PTBP2 Polypyrimidine tract binding protein 2 in Felis catus [M3WR16]

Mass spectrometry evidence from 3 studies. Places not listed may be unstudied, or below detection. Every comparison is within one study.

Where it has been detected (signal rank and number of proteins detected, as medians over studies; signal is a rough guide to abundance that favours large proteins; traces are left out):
skeletal muscle; no. 600 of 2100 (1 study)
brain; no. 880 of 1300 (1 study)
oocytes; no. 2000 of 3200 (1 study)